Arabidopsis thaliana Vesicle-associated protein 1-2 (PVA12) [Q9SHC8]

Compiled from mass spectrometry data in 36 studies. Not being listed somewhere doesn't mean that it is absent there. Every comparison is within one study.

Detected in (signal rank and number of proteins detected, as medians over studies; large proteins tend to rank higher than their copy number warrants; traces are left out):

cell suspension culture | #660 of 4800 (1 study)
seed | #1500 of 7800 (1 study)
dry seed | #1000 of 2800 (1 study)
seedling | #1500 of 4000 (9 studies, middle half 700 to 2400)
embryo | #1100 of 1900 (1 study)
cultured cells | #1600 of 3500 (3 studies, 730 to 2300)
root | #2200 of 5700 (6 studies, 770 to 4000)
whole plant | #2000 of 4600 (5 studies, 1700 to 3700)
leaf epidermis (Arabidopsis thaliana with Fusarium graminearum) | #1900 of 3600 (1 study)
leaf | #2100 of 3700 (3 studies, 790 to 2900)
leaf epidermis | #2200 of 3700 (1 study)
mature pollen | #2300 of 3700 (1 study)
shoot | #2600 of 4400 (3 studies, 1100 to 3500)

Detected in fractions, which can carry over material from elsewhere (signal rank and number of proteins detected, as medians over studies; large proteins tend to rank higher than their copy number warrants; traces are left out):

seed, polysomes | #760 of 5300 (1 study)
seed, monosomes | #1000 of 6300 (1 study)
inflorescence, nuclei-enriched extract | #790 of 3200 (1 study)
root, plasma membrane | #1000 of 4800 (1 study)

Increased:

leaves of 28-day-old Arabidopsis thaliana plants; pNHP1 line vs wild type: 2.4x (n=3)
leaves of 28-day-old Arabidopsis thaliana plants; pNHP2 line vs wild type: 2.9x (n=3)
whole Arabidopsis thaliana plants; var1-1 mutant vs wild type, under cold stress at 12 °C: 1.9x (n=3)
Arabidopsis thaliana Col-0 plants; nitrogen starvation vs control with nitrogen: 2x (n=4)
Arabidopsis thaliana plants; nitrogen starvation vs control with nitrogen, in atg5 knockout: 1.5x (n=4)

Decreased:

seeds of Arabidopsis thaliana accession Col-0; imbibed (48 h) vs after-ripened seeds, monosomal fraction: 3.4x (n=3)
seeds of Arabidopsis thaliana accession Cvi-0; imbibed (48 h) vs after-ripened seeds, monosomal fraction: 2.3x (n=3)
Arabidopsis thaliana Col-0 plants; carbon starvation vs control with carbon: quantified only in control (n=4)

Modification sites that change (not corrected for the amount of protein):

Y124 phosphorylation (Q9SHC8): Arabidopsis thaliana suspension cell cultures; phosphate vs phosphate-starved: 3.1x lower (n=4)